## Chromodomain-helicase-DNA-binding protein 3 (CHD3), Homo sapiens (entries 1 to 252 of 504)

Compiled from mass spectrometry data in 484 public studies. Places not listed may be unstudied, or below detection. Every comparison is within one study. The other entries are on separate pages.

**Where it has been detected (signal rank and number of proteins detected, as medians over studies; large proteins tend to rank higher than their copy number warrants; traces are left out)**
* MFM223 and MDA-MB-231 cells — rank 120 of 6900 (1 study)
* iPSC-derived neural stem cells (Homo sapiens with Dengue virus) — rank 64 of 1500 (1 study)
* fibroblasts (Homo sapiens with Human betaherpesvirus 5) — rank 340 of 6900 (1 study)
* iPSC-derived neural stem cells (Homo sapiens with Zika virus) — rank 170 of 1500 (1 study)
* iPSC-derived neural stem cells — rank 240 of 1500 (1 study)
* bronchial epithelial cells — rank 410 of 3700 (1 study)
* Ewing sarcoma xenograft tumors (Homo sapiens with Mus musculus) — rank 550 of 5600 (1 study)
* cortical plate — rank 430 of 2600 (1 study)
* Mast97 cells — rank 820 of 8700 (1 study)
* MAST109 cells — rank 890 of 8700 (1 study)
* iPSC-derived neural cells — rank 870 of 8300 (1 study)
* KCNR cells — rank 960 of 8700 (1 study)
* OCI-Ly1 cells — rank 940 of 7900 (1 study)
* T-ALL cells — rank 930 of 7500 (1 study)
* BT-20 cells — rank 1000 of 8100 (1 study)
* MEL202 R625G-DEG cells — rank 1000 of 7900 (1 study)
* HFFF-TERT fibroblasts (Homo sapiens with Human betaherpesvirus 5) — rank 1000 of 7000 (2 studies, 720 to 1300)
* iPSC-derived neuronal cells — rank 1100 of 7600 (1 study)
* D283 Med cells — rank 1200 of 9600 (1 study)
* HFFF-TERT fibroblasts (Homo sapiens with human cytomegalovirus) — rank 960 of 5800 (1 study)
* motor cortex — rank 700 of 3000 (1 study)
* KBM-7 cells — rank 1100 of 7500 (1 study)
* induced neurons — rank 1200 of 7600 (3 studies, 580 to 3300)
* BT-474 cells — rank 1000 of 5800 (4 studies, 930 to 1500)
* HFFF2 cells — rank 1100 of 6700 (1 study)
* A673 cells — rank 1000 of 5900 (2 studies, 1000 to 1100)
* lymphoma cell lines — rank 1300 of 9100 (1 study)
* fibroblasts (Homo sapiens with Murine respirovirus) — rank 1200 of 7300 (1 study)
* ovarian clear cell carcinoma cells — rank 1100 of 6100 (1 study)
* SEM cells — rank 1300 of 8100 (1 study)
* NALM-6 cells — rank 1300 of 8100 (1 study)
* HFFF-TERT fibroblasts — rank 1200 of 6900 (2 studies, 720 to 1600)
* HFFF-TERT fibroblasts (Homo sapiens with Vaccinia virus) — rank 1200 of 6900 (2 studies, 750 to 1700)
* fibroblasts — rank 1200 of 7300 (3 studies, 610 to 3300)
* TEX cells — rank 1200 of 6800 (1 study)
* RS4;11 cells — rank 1100 of 5800 (1 study)
* A-498 cells — rank 1400 of 7400 (1 study)
* Burkitt lymphoma tumor — rank 1100 of 4900 (1 study)
* A549 cells (Homo sapiens with Simian adenovirus Y25 with Severe acute respiratory syndrome coronavirus 2) — rank 1300 of 6400 (1 study)
* HFFF2 cells (Homo sapiens with Human betaherpesvirus 5) — rank 1400 of 6800 (1 study)
* BT-549 cells — rank 1500 of 7000 (3 studies, 690 to 1500)
* CD4+ T cells — rank 1600 of 7700 (2 studies, 810 to 2300)
* KYSE-270 cells — rank 1600 of 8300 (1 study)
* TIG-3 cells — rank 1500 of 6700 (1 study)
* THP-1 macrophages (Homo sapiens with Vaccinia virus) — rank 1500 of 7200 (1 study)
* fibroblasts (Homo sapiens with human cytomegalovirus) — rank 1500 of 6600 (1 study)
* kidney organoids — rank 1100 of 3500 (1 study)
* MO3.13 cells — rank 830 of 1800 (2 studies, 660 to 990)
* VCaP cells — rank 1700 of 7100 (1 study)
* tumor-associated macrophages — rank 1300 of 4700 (2 studies, 1000 to 1700)
* HaCaT cells (Homo sapiens with Human alphaherpesvirus 1) — rank 1500 of 5800 (1 study)
* iPSC-derived macrophages — rank 1900 of 9100 (1 study)
* BE(2)-C cells — rank 1600 of 5400 (2 studies, 1500 to 1700)
* LNCaP AI cells — rank 1700 of 6700 (1 study)
* LS180 cells — rank 2200 of 11000 (1 study)
* HT-29 cells — rank 2000 of 9100 (3 studies, 1900 to 2500)
* pancreatic stellate cells — rank 1400 of 4200 (1 study)
* IMR-32 cells — rank 1200 of 3200 (1 study)
* RC-K8 cells — rank 2000 of 7800 (1 study)
* iPSC-derived retinal pigment epithelium — rank 1900 of 7600 (1 study)
* HPAC cells — rank 1700 of 6100 (1 study)
* MOLM-13 cells — rank 2000 of 7600 (2 studies, 1600 to 2300)
* medulloblastoma tumor — rank 2000 of 8300 (1 study)
* cortical organoids — rank 1800 of 6100 (1 study)
* RD cells — rank 2000 of 7700 (2 studies, 1600 to 2400)
* SK-BR-3 cells — rank 1700 of 5600 (1 study)
* MCF7-TR cells — rank 1300 of 3100 (1 study)
* cultured breast cell line — rank 1900 of 6900 (1 study)
* OVCAR-3 cells — rank 2200 of 8700 (2 studies, 2000 to 2300)
* HEK293T cells (Homo sapiens with Severe acute respiratory syndrome coronavirus 2) — rank 1700 of 5200 (1 study)
* Ramos cells — rank 1900 of 6700 (2 studies, 1300 to 2500)
* MDA-MB-231-LM2 cells — rank 1700 of 5600 (1 study)
* osteosarcoma cells — rank 2000 of 7100 (1 study)
* neurons — rank 1800 of 5800 (1 study)
* CHP-212 cells — rank 1000 of 1900 (1 study)
* COR-L24 cells — rank 2200 of 8500 (1 study)
* ventricular zone — rank 1200 of 2600 (1 study)
* A549 cells (Homo sapiens with Human adenovirus C serotype 5) — rank 1800 of 5600 (1 study)
* NB1 cells — rank 2200 of 8300 (2 studies, 1600 to 2800)
* naive T cells — rank 1800 of 5400 (1 study)
* HAP1 cells — rank 2100 of 7000 (10 studies, middle half 1500 to 2600)
* CD34+ hematopoietic stem/progenitor cells — rank 2100 of 7000 (1 study)
* ARPE-19 cells — rank 2200 of 8300 (1 study)
* HLE-B3 cells — rank 1700 of 4600 (1 study)
* skin tumor — rank 2000 of 6500 (1 study)
* double-positive cells — rank 1900 of 5800 (1 study)
* 1321N1 cells — rank 2600 of 11000 (1 study)
* 1BR3-hTERT cells — rank 2200 of 7400 (1 study)
* HaCaT cells — rank 2200 of 7100 (4 studies, 1600 to 3600)
* renal proximal tubular epithelial cells (Homo sapiens with BK polyomavirus) — rank 2200 of 7500 (1 study)
* HK-2 cells (Homo sapiens with Severe acute respiratory syndrome coronavirus 2) — rank 1700 of 4300 (1 study)
* JJN-3 cells — rank 2400 of 8400 (1 study)
* SK-N-BE(2) cells (Homo sapiens with Human alphaherpesvirus 3) — rank 2000 of 5600 (1 study)
* MDA-MB-468 cells — rank 2200 of 6700 (3 studies, 840 to 2800)
* A549-ACE2 cells (Homo sapiens with Severe acute respiratory syndrome coronavirus 2) — rank 2000 of 5500 (2 studies, 1500 to 2500)
* neural progenitor cells — rank 2300 of 7300 (3 studies, 1100 to 3700)
* heart left ventricle — rank 1300 of 2500 (1 study)
* urothelial cells (Homo sapiens with BK polyomavirus) — rank 2300 of 7500 (1 study)
* Hs 578T cells — rank 2000 of 5600 (2 studies, 1100 to 3000)
* TT cells — rank 2400 of 8100 (1 study)
* CD8+ T cell clones — rank 1400 of 2800 (1 study)
* MCF10A cells — rank 2300 of 7200 (5 studies, 1800 to 3500)
* renal proximal tubular epithelial cells — rank 2400 of 7500 (1 study)
* U251 cells — rank 2200 of 6600 (2 studies, 1500 to 3000)
* N/TERT-1 keratinocytes — rank 2300 of 6900 (1 study)
* giant cell tumor of bone cells — rank 2300 of 7000 (1 study)
* medulloblastoma — rank 2400 of 7700 (2 studies, 2000 to 2900)
* HT-1080 cells — rank 2500 of 8200 (3 studies, 2000 to 2600)
* urothelial cells — rank 2500 of 7500 (1 study)
* glioblastoma cells — rank 2600 of 8700 (2 studies, 2500 to 2700)
* PeTa cells — rank 1700 of 3700 (1 study)
* A549 cells (Homo sapiens with Influenza A virus) — rank 2700 of 8800 (2 studies, 1400 to 3900)
* cancer cell lines — rank 2400 of 6900 (2 studies, 820 to 3900)
* cerebral organoids — rank 2400 of 7200 (4 studies, 1400 to 3200)
* Jurkat cells — rank 2300 of 6700 (12 studies, middle half 1600 to 2900)
* cervical squamous cell carcinoma cells — rank 2300 of 6300 (1 study)
* memory T cells — rank 2100 of 5500 (1 study)
* T47D cells — rank 2200 of 5700 (4 studies, 1400 to 4000)
* LM2 cells — rank 2500 of 7400 (1 study)
* RH36 cells — rank 1900 of 4300 (1 study)
* spleen — rank 1700 of 3200 (1 study)
* HK-2 cells — rank 2000 of 4600 (2 studies, 860 to 3200)
* AML cells — rank 2300 of 5800 (2 studies, 900 to 3700)
* A549-hACE2 cells — rank 2500 of 6700 (1 study)
* HMC3 cells — rank 2700 of 8200 (1 study)
* embryonic stem cells — rank 2900 of 9300 (2 studies, 1300 to 4600)
* A549-hACE2 cells (Homo sapiens with Severe acute respiratory syndrome coronavirus 2) — rank 2500 of 6700 (1 study)
* SK-MEL-28 cells — rank 3200 of 11000 (1 study)
* A549 cells — rank 2500 of 6700 (22 studies, middle half 1900 to 3500)
* DLD-1 cells — rank 2500 of 6600 (5 studies, 1700 to 6200)
* WaGa cells (Homo sapiens with Merkel cell polyomavirus) — rank 2000 of 4200 (1 study)
* telencephalic organoids — rank 2400 of 5900 (1 study)
* Ewing sarcoma cells — rank 2700 of 7300 (1 study)
* OCI cells — rank 1700 of 2900 (1 study)
* ALL-SIL cells — rank 1800 of 3300 (1 study)
* LX-2 cells — rank 2700 of 7300 (2 studies, 910 to 4500)
* SH-SY5Y cells — rank 2800 of 7500 (12 studies, middle half 1500 to 3400)
* MNT-1 cells — rank 1900 of 3600 (1 study)
* HFF-1 cells — rank 2700 of 7200 (2 studies, 1900 to 3500)
* K029A cells — rank 2600 of 6600 (1 study)
* MCF7 and T47D cells — rank 2800 of 7400 (1 study)
* bone marrow stromal stem cells — rank 2000 of 3700 (1 study)
* mobilized peripheral blood CD34+ cells — rank 3000 of 8300 (1 study)
* A431 cells — rank 2900 of 8000 (2 studies, 880 to 4900)
* OCI-AML2 cells — rank 2400 of 5200 (2 studies, 1900 to 2800)
* EA.hy926 cells — rank 2900 of 7900 (2 studies, 1800 to 4000)
* U2OS cells — rank 2800 of 7400 (9 studies, middle half 2300 to 3700)
* Flp-In T-REx 293 cells — rank 3000 of 8300 (1 study)
* endometrium — rank 2100 of 4000 (1 study)
* thymus — rank 1800 of 3100 (1 study)
* cardiac organoids — rank 2700 of 6600 (1 study)
* P12-ICHIKAWA cells — rank 1900 of 3300 (1 study)
* 22Rv1 cells — rank 2400 of 5200 (3 studies, 1600 to 4500)
* A549-ACE2 cells — rank 2400 of 5300 (2 studies, 2300 to 2500)
* PNT1A cells — rank 2400 of 5300 (1 study)
* LOUCY cells — rank 2000 of 3600 (1 study)
* SaOS-2 cells — rank 2500 of 5400 (2 studies, 2000 to 3000)
* SU.86.86 cells — rank 3000 of 7900 (1 study)
* Ishikawa cells — rank 2500 of 5400 (2 studies, 940 to 4100)
* pancreatic duct-like organoids — rank 2100 of 3900 (1 study)
* kidney tubular epithelial cells — rank 3300 of 9200 (1 study)
* HEK293 cells — rank 2900 of 7100 (23 studies, middle half 1700 to 3400)
* U-937 cells — rank 2800 of 6400 (3 studies, 1800 to 3700)
* HSB-2 cells — rank 2000 of 3300 (1 study)
* THP-1 cells — rank 2700 of 6000 (6 studies, 1000 to 3900)
* MEG-01 cells — rank 3000 of 7300 (2 studies, 2300 to 3600)
* OCI-AML5 cells — rank 2700 of 5900 (1 study)
* MCF-7 cells — rank 2800 of 6600 (17 studies, middle half 1700 to 3600)
* bone marrow mesenchymal stem cells — rank 2900 of 7100 (1 study)
* lentoid bodies — rank 3300 of 8700 (1 study)
* SUM159PT cells — rank 2800 of 6400 (3 studies, 1600 to 3300)
* EOL-1 cells — rank 2700 of 5900 (1 study)
* A2780 cells — rank 3100 of 7600 (2 studies, 2000 to 4300)
* cultured cancer cells — rank 3300 of 8300 (1 study)
* AML blasts — rank 2700 of 5800 (2 studies, 2000 to 3500)
* Huh7 cells (Homo sapiens with MERS coronavirus) — rank 3000 of 6900 (1 study)
* urinary bladder — rank 2500 of 4600 (1 study)
* CD4+CCR6+ T cells — rank 2600 of 5000 (1 study)
* mesenchymal stem cells — rank 3000 of 6900 (2 studies, 2700 to 3400)
* conventional CD4+ T cells — rank 2000 of 3000 (1 study)
* Merkel cell carcinoma xenograft tumor (Homo sapiens with Mus musculus) — rank 3800 of 11000 (1 study)
* A549 cells (Homo sapiens with Influenza B virus) — rank 2700 of 5300 (1 study)
* NCI-H1975 cells — rank 3300 of 7900 (1 study)
* brain microvascular endothelial cells — rank 3000 of 6300 (2 studies, 1200 to 4700)
* iPSC-derived microglia — rank 3000 of 6700 (2 studies, 1800 to 4300)
* pancreas — rank 3000 of 6300 (2 studies, 1700 to 4200)
* U1 cells (Homo sapiens with Human immunodeficiency virus 1) — rank 3000 of 6400 (1 study)
* KM12L4a cells — rank 2800 of 5600 (1 study)
* BLM cells — rank 3300 of 7700 (1 study)
* SET-2 cells — rank 2900 of 5900 (1 study)
* OVCAR-8 cells — rank 3000 of 6600 (1 study)
* iPSC-derived podocytes — rank 2200 of 3400 (1 study)
* osteoblasts — rank 3200 of 7100 (1 study)
* UPMD2 cells — rank 2100 of 3200 (1 study)
* MOLT-16 cells — rank 2200 of 3400 (1 study)
* DAOY cells — rank 3200 of 7000 (1 study)
* SD-1 cells — rank 2900 of 5700 (1 study)
* MDA-MB-231 cells — rank 3200 of 7000 (9 studies, middle half 2400 to 3800)
* neuroblastoma cells — rank 2400 of 3800 (1 study)
* SeAx cells — rank 2300 of 3500 (1 study)
* RKO cells — rank 3200 of 7000 (5 studies, 3000 to 3600)
* metastatic pancreatic ductal adenocarcinoma tumor — rank 3200 of 7000 (1 study)
* hCMEC/D3 cells — rank 2900 of 5500 (2 studies, 360 to 5400)
* Huh7 cells (Homo sapiens with Severe acute respiratory syndrome coronavirus 2) — rank 3400 of 7600 (1 study)
* 293T cells (Homo sapiens with Severe acute respiratory syndrome coronavirus 2) — rank 3400 of 7600 (1 study)
* leukemic stem/progenitor cells — rank 3500 of 7800 (1 study)
* A549-ACE2 cells (Homo sapiens with Severe acute respiratory syndrome-related coronavirus) — rank 2700 of 4800 (1 study)
* HUVEC — rank 3600 of 8500 (3 studies, 2200 to 4500)
* MD55A3 cells — rank 3400 of 7700 (1 study)
* induced regulatory T cells — rank 2300 of 3500 (1 study)
* brain endothelial cells — rank 3600 of 8500 (1 study)
* 293T cells — rank 3500 of 7600 (1 study)
* melanoma — rank 3400 of 7400 (2 studies, 3400 to 3500)
* SK-N-BE(2) cells — rank 3200 of 6600 (2 studies, 1700 to 4800)
* OV231 cells — rank 3400 of 7200 (1 study)
* peripheral blood mononuclear cells — rank 3100 of 5900 (3 studies, 2100 to 3100)
* HEL92.1.7 cells — rank 3100 of 5800 (1 study)
* cancer-associated fibroblasts — rank 3300 of 6700 (2 studies, 3100 to 3500)
* K562 cells — rank 3500 of 7500 (9 studies, middle half 2800 to 4500)
* MV4-11 cells — rank 3400 of 7000 (4 studies, 1700 to 5100)
* HEK293T cells — rank 3500 of 7300 (17 studies, middle half 1900 to 3800)
* HSMM-C3 cells — rank 2600 of 4100 (1 study)
* UT-7 cells — rank 3100 of 5900 (1 study)
* pluripotent stem cell-derived neurons — rank 2600 of 4100 (1 study)
* Panc 10.05 cells — rank 3100 of 5500 (1 study)
* cholangiocytes — rank 3600 of 7500 (1 study)
* HEL cells — rank 3100 of 5500 (1 study)
* C-28/I2 cells — rank 2600 of 3800 (1 study)
* 451Lu cells — rank 2600 of 4000 (1 study)
* iPSC-derived cardiomyocytes — rank 4400 of 11000 (1 study)
* PEO1 cells — rank 3300 of 6300 (1 study)
* endothelial colony forming cells — rank 3800 of 8300 (1 study)
* kidney endothelial cells — rank 3900 of 8500 (1 study)
* granulosa cells — rank 2900 of 4600 (1 study)
* foreskin fibroblasts — rank 3600 of 7200 (1 study)
* MM6 cells — rank 3300 of 5900 (1 study)
* pancreatic cancer cells — rank 3100 of 5100 (2 studies, 2300 to 3800)
* ME-1 cells — rank 3200 of 5800 (1 study)
* OCI-AML3 cells — rank 3300 of 6000 (1 study)
* SIG-M5 cells — rank 3300 of 5800 (1 study)
* Kasumi-1 cells — rank 2900 of 4500 (3 studies, 2500 to 2900)
* germinal vesicle oocytes — rank 3300 of 6000 (1 study)
* lung — rank 4300 of 9800 (2 studies, 4200 to 4400)
* PLB-985 cells — rank 3300 of 5900 (1 study)
* aortic endothelial cells — rank 4000 of 8600 (1 study)
* PL-21 cells — rank 3300 of 5700 (1 study)
* skin fibroblasts — rank 3500 of 6500 (2 studies, 2700 to 4400)
* dermal fibroblasts — rank 3800 of 7500 (2 studies, 1800 to 5700)
* Calu-3 cells (Homo sapiens with Severe acute respiratory syndrome coronavirus 2) — rank 3800 of 7400 (3 studies, 3000 to 4800)
* NCI-H1568 cells — rank 3700 of 7200 (1 study)
* SKM-1 cells — rank 3400 of 6000 (1 study)
* ML-2 cells — rank 3400 of 5800 (1 study)